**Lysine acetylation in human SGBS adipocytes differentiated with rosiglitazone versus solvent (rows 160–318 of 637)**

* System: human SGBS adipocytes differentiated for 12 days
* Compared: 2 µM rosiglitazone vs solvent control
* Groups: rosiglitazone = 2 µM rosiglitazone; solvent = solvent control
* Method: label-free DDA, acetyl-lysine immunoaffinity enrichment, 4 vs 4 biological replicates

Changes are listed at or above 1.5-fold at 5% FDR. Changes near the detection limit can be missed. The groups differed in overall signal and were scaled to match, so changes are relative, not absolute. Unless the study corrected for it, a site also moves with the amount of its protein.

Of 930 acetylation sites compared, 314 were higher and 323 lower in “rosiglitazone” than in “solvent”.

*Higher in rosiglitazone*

| Gene or accession | Site | Protein name | Fold | Replicates agreeing | q |
| --- | --- | --- | --- | --- | --- |
| ASS1_K112 | K112 | Argininosuccinate synthase | 8.8x | 4/4 | 3e-05 |
| DBI_K72 | K72 | Acyl-CoA-binding protein | 8.8x | 4/4 | 3e-05 |
| ACAA2_K25 | K25 | 3-ketoacyl-CoA thiolase, mitochondrial | 8.8x | 4/4 | 3e-05 |
| HSDL2_K42 | K42 | Hydroxysteroid dehydrogenase-like protein 2 | 8.8x | 4/4 | 0.0003 |
| CTSO_K81 | K81 | Cathepsin O | 8.8x | 4/4 | 0.0004 |
| AK3_K189 | K189 | GTP:AMP phosphotransferase AK3, mitochondrial | 8.6x | 4/4 | 0.03 |
| HADHB_K111 | K111 | Trifunctional enzyme subunit beta, mitochondrial | 8.5x | 4/4 | 0.0002 |
| HADHB_K277 | K277 | Trifunctional enzyme subunit beta, mitochondrial | 8.5x | 4/4 | 8e-05 |
| AKR1C2_K161 | K161 | Aldo-keto reductase family 1 member C2 | 8.4x | 4/4 | 5e-06 |
| ACAA2_K137 | K137 | 3-ketoacyl-CoA thiolase, mitochondrial | 8.3x | 4/4 | 2e-06 |
| MMAB_K211 | K211 | Corrinoid adenosyltransferase MMAB | 8.3x | 4/4 | 2e-06 |
| HSPD1_K249 | K249 | 60 kDa heat shock protein, mitochondrial | 8.3x | 4/4 | 2e-05 |
| ME2_K156 | K156 | NAD-dependent malic enzyme, mitochondrial | 8.2x | 4/4 | 1e-05 |
| UQCRB_K96 | K96 | Cytochrome b-c1 complex subunit 7 | 8.2x | 4/4 | 9e-06 |
| ACOT2_K104 | K104 | Acyl-coenzyme A thioesterase 2, mitochondrial | 8.1x | 4/4 | 3e-06 |
| FABP5_K72 | K72 | Fatty acid-binding protein 5 | 8.1x | 4/4 | 0.005 |
| HSPA9_K159 | K159 | Stress-70 protein, mitochondrial | 8.1x | 4/4 | 3e-05 |
| PPP2R1A_K280 | K280 | Serine/threonine-protein phosphatase 2A 65 kDa regulatory subunit A alpha isoform | 7.9x | 3/3 | 0.02 |
| DLAT_K466 | K466 | Dihydrolipoyllysine-residue acetyltransferase component of pyruvate dehydrogenase complex, mitochondrial | 7.8x | 4/4 | 9e-06 |
| ACSL1_K525 | K525 | Long-chain-fatty-acid--CoA ligase 1 | 7.8x | 4/4 | 0.0004 |
| DBI_K17 | K17 | Acyl-CoA-binding protein | 7.7x | 4/4 | 5e-05 |
| HSD17B10_K69 | K69 | 3-hydroxyacyl-CoA dehydrogenase type-2 | 7.7x | 4/4 | 0.0001 |
| ACSL1_K543 | K543 | Long-chain-fatty-acid--CoA ligase 1 | 7.7x | 4/4 | 0.0009 |
| HSD17B10_K99 | K99 | 3-hydroxyacyl-CoA dehydrogenase type-2 | 7.6x | 4/4 | 7e-05 |
| HSDL2_K116 | K116 | Hydroxysteroid dehydrogenase-like protein 2 | 7.6x | 4/4 | 1e-05 |
| FASN_K1523 | K1523 | Fatty acid synthase | 7.5x | 4/4 | 0.0009 |
| HADHA_K597 | K597 | Trifunctional enzyme subunit alpha, mitochondrial | 7.5x | 4/4 | 0.002 |
| AK3_K171 | K171 | GTP:AMP phosphotransferase AK3, mitochondrial | 7.5x | 4/4 | 2e-05 |
| ALDH1L1_K35 | K35 | Cytosolic 10-formyltetrahydrofolate dehydrogenase | 7.4x | 4/4 | 3e-05 |
| ALDH1B1_K364 | K364 | Aldehyde dehydrogenase X, mitochondrial | 7.4x | 4/4 | 5e-06 |
| ACAA1_K198 | K198 | 3-ketoacyl-CoA thiolase, peroxisomal | 7.4x | 4/4 | 3e-05 |
| EEF1A1_K395 | K395 | Elongation factor 1-alpha 1 | 7.4x | 3/3 | 0.009 |
| ACSF2_K402 | K402 | Medium-chain acyl-CoA ligase ACSF2, mitochondrial | 7.3x | 2/2 | 0.002 |
| HADHA_K249 | K249 | Trifunctional enzyme subunit alpha, mitochondrial | 7.3x | 4/4 | 0.002 |
| GBE1_K68 | K68 | 1,4-alpha-glucan-branching enzyme | 7.2x | 4/4 | 1e-05 |
| ALDH9A1_K30 | K30 | 4-trimethylaminobutyraldehyde dehydrogenase | 7.1x | 4/4 | 5e-05 |
| ALDH1B1_K428 | K428 | Aldehyde dehydrogenase X, mitochondrial | 7.1x | 4/4 | 4e-06 |
| ANXA6_K40 | K40 | Annexin A6 | 6.9x | 4/4 | 0.0002 |
| ACSF2_K72 | K72 | Medium-chain acyl-CoA ligase ACSF2, mitochondrial | 6.9x | 4/4 | 0.004 |
| PDHA1_K321 | K321 | Pyruvate dehydrogenase E1 component subunit alpha, somatic form, mitochondrial | 6.8x | 4/4 | 3e-06 |
| PITRM1_K946 | K946 | Presequence protease, mitochondrial | 6.8x | 4/4 | 0.0001 |
| ACLY_K17 | K17 | ATP-citrate synthase | 6.8x | 4/4 | 5e-06 |
| AKR1C2_K4 | K4 | Aldo-keto reductase family 1 member C2 | 6.7x | 4/4 | 6e-05 |
| HSPE1_K70 | K70 | 10 kDa heat shock protein, mitochondrial | 6.7x | 4/4 | 5e-06 |
| FASN_K1827 | K1827 | Fatty acid synthase | 6.7x | 4/4 | 5e-05 |
| GATD3B_K203 | K203 | Putative glutamine amidotransferase-like class 1 domain-containing protein 3B, mitochondrial | 6.6x | 4/4 | 6e-05 |
| TCP1_K400 | K400 | T-complex protein 1 subunit alpha | 6.6x | 4/4 | 0.0004 |
| ACAT1_K190 | K190 | Acetyl-CoA acetyltransferase, mitochondrial | 6.6x | 4/4 | 3e-05 |
| ALDH1B1_K426 | K426 | Aldehyde dehydrogenase X, mitochondrial | 6.6x | 4/4 | 0.0002 |
| HSD17B10_K52 | K52 | 3-hydroxyacyl-CoA dehydrogenase type-2 | 6.6x | 4/4 | 8e-06 |
| HSPD1_K359 | K359 | 60 kDa heat shock protein, mitochondrial | 6.5x | 4/4 | 1e-05 |
| ALDOC_K111 | K111 | Fructose-bisphosphate aldolase C | 6.4x | 4/4 | 2e-05 |
| ATP5F1B_K522 | K522 | ATP synthase subunit beta, mitochondrial | 6.4x | 4/4 | 1e-05 |
| AKR1C2_K247 | K247 | Aldo-keto reductase family 1 member C2 | 6.4x | 4/4 | 2e-06 |
| ALDOA_K147 | K147 | Fructose-bisphosphate aldolase A | 6.4x | 4/4 | 1e-05 |
| FLNA_K2569 | K2569 | Filamin-A | 6.3x | 4/4 | 8e-05 |
| MDH2_K74 | K74 | Malate dehydrogenase, mitochondrial | 6.2x | 4/4 | 9e-05 |
| HSPD1_K130 | K130 | 60 kDa heat shock protein, mitochondrial | 6.2x | 4/4 | 3e-06 |
| MDH2_K78 | K78 | Malate dehydrogenase, mitochondrial | 6.1x | 4/4 | 6e-05 |
| EPRS1_K300 | K300 | Bifunctional glutamate/proline--tRNA ligase | 6.1x | 4/4 | 5e-06 |
| HSPA9_K135 | K135 | Stress-70 protein, mitochondrial | 6.1x | 4/4 | 4e-06 |
| ECH1_K250 | K250 | Delta(3,5)-Delta(2,4)-dienoyl-CoA isomerase, mitochondrial | 6x | 4/4 | 0.002 |
| HSPD1_K361 | K361 | 60 kDa heat shock protein, mitochondrial | 6x | 4/4 | 9e-06 |
| MRPL39_K72 | K72 | Large ribosomal subunit protein mL39 | 6x | 4/4 | 0.003 |
| NNMT_K39 | K39 | Nicotinamide N-methyltransferase | 5.9x | 4/4 | 0.02 |
| MDH2_K335 | K335 | Malate dehydrogenase, mitochondrial | 5.9x | 4/4 | 6e-06 |
| HNRNPM_K698 | K698 | Heterogeneous nuclear ribonucleoprotein M | 5.9x | 4/4 | 0.0002 |
| ME1_K353 | K353 | NADP-dependent malic enzyme | 5.9x | 4/4 | 3e-05 |
| MMUT_K89 | K89 | Methylmalonyl-CoA mutase, mitochondrial | 5.8x | 4/4 | 0.008 |
| ASS1_K215 | K215 | Argininosuccinate synthase | 5.8x | 4/4 | 0.001 |
| MMUT_K212 | K212 | Methylmalonyl-CoA mutase, mitochondrial | 5.8x | 4/4 | 4e-05 |
| ACAA2_K305 | K305 | 3-ketoacyl-CoA thiolase, mitochondrial | 5.8x | 4/4 | 6e-06 |
| PRXL2A_K55 | K55 | Peroxiredoxin-like 2A | 5.6x | 4/4 | 0.0001 |
| PTPN11_K213 | K213 | Tyrosine-protein phosphatase non-receptor type 11 | 5.6x | 4/4 | 0.001 |
| ISOC2_K182 | K182 | Isochorismatase domain-containing protein 2 | 5.5x | 4/4 | 7e-06 |
| HADHA_K326 | K326 | Trifunctional enzyme subunit alpha, mitochondrial | 5.5x | 4/4 | 3e-06 |
| YWHAB_K51 | K51 | 14-3-3 protein beta/alpha | 5.5x | 4/4 | 7e-05 |
| EEF1G_K434 | K434 | Elongation factor 1-gamma | 5.4x | 4/4 | 0.0005 |
| ECHS1_K228 | K228 | Enoyl-CoA hydratase, mitochondrial | 5.4x | 4/4 | 3e-05 |

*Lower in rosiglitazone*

| Gene or accession | Site | Protein name | Fold | Replicates agreeing | q |
| --- | --- | --- | --- | --- | --- |
| TPI1_K69 | K69 | Triosephosphate isomerase | 5.7x | 4/4 | 0.0006 |
| PTMS_K15 | K15 | Parathymosin | 5.7x | 4/4 | 3e-06 |
| MYH9_K139 | K139 | Myosin-9 | 5.5x | 4/4 | 5e-05 |
| NCOA2_K780 | K780 | Nuclear receptor coactivator 2 | 5.5x | 4/4 | 3e-05 |
| SMARCC2_K373 | K373 | SWI/SNF complex subunit SMARCC2 | 5.4x | 4/4 | 0.0001 |
| SEPTIN10_K106 | K106 | Septin-10 | 5.4x | 3/3 | 9e-05 |
| MYL12B_K35 | K35 | Myosin regulatory light chain 12B | 5.3x | 2/2 | 0.002 |
| PTMS_K18 | K18 | Parathymosin | 5.3x | 4/4 | 4e-06 |
| COL6A3_K2027 | K2027 | Collagen alpha-3(VI) chain | 5.3x | 4/4 | 9e-05 |
| RAD23B_K151 | K151 | UV excision repair protein RAD23 homolog B | 5.2x | 4/4 | 0.003 |
| FLNB_K2342 | K2342 | Filamin-B | 5.2x | 4/4 | 0.0002 |
| TPM4_K177 | K177 | Tropomyosin alpha-4 chain | 5.2x | 4/4 | 8e-05 |
| FLNA_K376 | K376 | Filamin-A | 5.2x | 4/4 | 8e-05 |
| DKC1_K191 | K191 | H/ACA ribonucleoprotein complex subunit DKC1 | 5.2x | 2/2 | 0.0008 |
| CSRP1_K59 | K59 | Cysteine and glycine-rich protein 1 | 5.2x | 3/3 | 6e-05 |
| TPM3_K119 | K119 | Tropomyosin alpha-3 chain | 5.2x | 4/4 | 2e-05 |
| MYH10_K78 | K78 | Myosin-10 | 5.1x | 4/4 | 3e-05 |
| NUDT21_K23 | K23 | Cleavage and polyadenylation specificity factor subunit 5 | 5.1x | 4/4 | 3e-05 |
| FLNA_K504 | K504 | Filamin-A | 5.1x | 4/4 | 5e-05 |
| FLNA_K383 | K383 | Filamin-A | 5x | 2/2 | 0.003 |
| NCL_K116 | K116 | Nucleolin | 5x | 4/4 | 0.0004 |
| CPOX_K220 | K220 | Oxygen-dependent coproporphyrinogen-III oxidase, mitochondrial | 4.9x | 4/4 | 0.02 |
| KRT7_K286 | K286 | Keratin, type II cytoskeletal 7 | 4.9x | 2/2 | 0.0001 |
| ACTB_K284 | K284 | Actin, cytoplasmic 1 | 4.8x | 4/4 | 0.003 |
| CREBBP_K1762 | K1762 | CREB-binding protein | 4.7x | 4/4 | 4e-05 |
| RPLP2_K21 | K21 | Large ribosomal subunit protein P2 | 4.7x | 4/4 | 1e-05 |
| GSN_K728 | K728 | Gelsolin | 4.7x | 4/4 | 6e-06 |
| ACTB_K68 | K68 | Actin, cytoplasmic 1 | 4.6x | 4/4 | 1e-05 |
| NQO1_K59 | K59 | NAD(P)H dehydrogenase [quinone] 1 | 4.6x | 4/4 | 0.01 |
| ARPC1B_K135 | K135 | Actin-related protein 2/3 complex subunit 1B | 4.6x | 2/2 | 0.01 |
| NNMT_K47 | K47 | Nicotinamide N-methyltransferase | 4.5x | 2/2 | 0.008 |
| NCL_K646 | K646 | Nucleolin | 4.5x | 4/4 | 2e-05 |
| PSMD1_K310 | K310 | 26S proteasome non-ATPase regulatory subunit 1 | 4.5x | 4/4 | 0.0002 |
| PKM_K224 | K224 | Pyruvate kinase PKM | 4.4x | 2/2 | 0.02 |
| ACOX3_K212 | K212 | Peroxisomal acyl-coenzyme A oxidase 3 | 4.4x | 4/4 | 0.03 |
| PLEC_K3027 | K3027 | Plectin | 4.4x | 2/2 | 0.004 |
| H4C1_K6 | K6 | Histone H4 | 4.4x | 4/4 | 0.0001 |
| GSTO1_K57 | K57 | Glutathione S-transferase omega-1 | 4.4x | 4/4 | 0.001 |
| RAD23B_K147 | K147 | UV excision repair protein RAD23 homolog B | 4.2x | 4/4 | 0.0001 |
| ENO1_K256 | K256 | Alpha-enolase | 4.2x | 3/3 | 0.001 |
| ATRX_K967 | K967 | Transcriptional regulator ATRX | 4.1x | 4/4 | 0.0002 |
| FLNA_K1477 | K1477 | Filamin-A | 4x | 4/4 | 0.002 |
| TPM4_K181 | K181 | Tropomyosin alpha-4 chain | 3.9x | 4/4 | 0.0001 |
| CAP1_K348 | K348 | Adenylyl cyclase-associated protein 1 | 3.9x | 3/3 | 0.0003 |
| ANKRD44_K732 | K732 | Serine/threonine-protein phosphatase 6 regulatory ankyrin repeat subunit B | 3.9x | 4/4 | 0.01 |
| KRT18_K131 | K131 | Keratin, type I cytoskeletal 18 | 3.9x | 4/4 | 5e-05 |
| GPRIN1_K558 | K558 | G protein-regulated inducer of neurite outgrowth 1 | 3.9x | 4/4 | 0.001 |
| TALDO1_K307 | K307 | Transaldolase | 3.9x | 4/4 | 7e-05 |
| TUBB6_K19 | K19 | Tubulin beta-6 chain | 3.8x | 2/2 | 0.02 |
| TAGLN_K99 | K99 | Transgelin | 3.8x | 4/4 | 5e-05 |
| TPM4_K184 | K184 | Tropomyosin alpha-4 chain | 3.7x | 4/4 | 2e-05 |
| MYH9_K316 | K316 | Myosin-9 | 3.7x | 4/4 | 0.03 |
| FPGT_K478 | K478 | Fucose-1-phosphate guanylyltransferase | 3.7x | 4/4 | 0.03 |
| MYH9_K1492 | K1492 | Myosin-9 | 3.7x | 4/4 | 3e-05 |
| MYH9_K74 | K74 | Myosin-9 | 3.6x | 4/4 | 3e-05 |
| TUBB4A_K216 | K216 | Tubulin beta-4A chain | 3.5x | 3/3 | 0.006 |
| FLNA_K837 | K837 | Filamin-A | 3.5x | 4/4 | 0.0004 |
| TAGLN2_K88 | K88 | Transgelin-2 | 3.5x | 2/2 | 0.006 |
| MYH9_K1016 | K1016 | Myosin-9 | 3.5x | 4/4 | 0.0001 |
| psbT | K24 | Histone H2B type 2-E | 3.5x | 4/4 | 0.0002 |
| PGAM1_K157 | K157 | Phosphoglycerate mutase 1 | 3.5x | 4/4 | 8e-05 |
| MYH9_K1014 | K1014 | Myosin-9 | 3.4x | 4/4 | 0.0007 |
| MYH9_K606 | K606 | Myosin-9 | 3.4x | 4/4 | 0.001 |
| ACTA2_K217 | K217 | Actin, aortic smooth muscle | 3.4x | 2/2 | 0.03 |
| VIM_K104 | K104 | Vimentin | 3.4x | 4/4 | 9e-05 |
| MYH10_K1023 | K1023 | Myosin-10 | 3.3x | 4/4 | 0.002 |
| PLEC_K1186 | K1186 | Plectin | 3.3x | 4/4 | 0.0009 |
| S100A10_K37 | K37 | Protein S100-A10 | 3.3x | 4/4 | 1e-05 |
| MSN_K83 | K83 | Moesin | 3.3x | 4/4 | 0.0007 |
| ING4_K127 | K127 | Inhibitor of growth protein 4 | 3.3x | 4/4 | 2e-05 |
| LMNA_K515 | K515 | Prelamin-A/C | 3.3x | 4/4 | 0.009 |
| CSRP1_K168 | K168 | Cysteine and glycine-rich protein 1 | 3.3x | 4/4 | 0.0007 |
| S100A10_K54 | K54 | Protein S100-A10 | 3.3x | 4/4 | 2e-05 |
| PFKP_K480 | K480 | ATP-dependent 6-phosphofructokinase, platelet type | 3.2x | 4/4 | 6e-05 |
| DOCK5_K497 | K497 | Dedicator of cytokinesis protein 5 | 3.2x | 2/2 | 0.03 |
| TPM4_K223 | K223 | Tropomyosin alpha-4 chain | 3.2x | 4/4 | 6e-05 |
| MYH9_K1260 | K1260 | Myosin-9 | 3.2x | 3/3 | 0.04 |
| MYG1_K267 | K267 | MYG1 exonuclease | 3.2x | 4/4 | 2e-05 |
| VIM_K282 | K282 | Vimentin | 3.1x | 4/4 | 0.0007 |
| KRT18_K215 | K215 | Keratin, type I cytoskeletal 18 | 3.1x | 4/4 | 0.02 |